== npp-23 (Nuclear Pore complex Protein), Caenorhabditis elegans ==

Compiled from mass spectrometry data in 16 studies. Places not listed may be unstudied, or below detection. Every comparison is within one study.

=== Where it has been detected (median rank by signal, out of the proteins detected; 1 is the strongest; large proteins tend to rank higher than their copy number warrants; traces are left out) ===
• gonad: no. 1200 of 2500 (1 study)
• whole animal: no. 2000 of 5000 (3 studies, 1700 to 2100)
• whole organism: no. 2000 of 4300 (4 studies, 1400 to 3000)
• young adult: no. 2500 of 5400 (1 study)
• whole body: no. 2400 of 5100 (4 studies, 2100 to 2700)

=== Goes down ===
• soluble fraction of lysate from non-synchronized hsp-17 deletion Caenorhabditis elegans heated at 37 °C | added Sip1 vs no added chaperone | 1.9-fold (n=4)

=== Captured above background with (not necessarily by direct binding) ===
• GFP-Trap pull-downs from Caenorhabditis elegans | GCN-1 pull-down vs N2 control | quantified only in GCN-1 IP (n=3)
• antiserum co-immunoprecipitations from lysate of mixed-stage Caenorhabditis elegans worms | Sip1 pull-down vs pre-immune serum control, at 20 °C | 2.6-fold (n=3)
• antiserum co-immunoprecipitations from lysate of mixed-stage Caenorhabditis elegans worms | Hsp16.2 pull-down vs pre-immune serum control, at 20 °C | 3.5-fold (n=3)
• TurboID proximity-labelling pull-downs from adult Caenorhabditis elegans | TurboID::NPP-14 pull-down vs TurboID::PIE-1 3'UTR control | 11-fold (n=3)

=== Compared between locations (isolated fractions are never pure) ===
• Caenorhabditis elegans | gonad vs intestine, tissue pooled from five worms | 9.7-fold higher (n=4)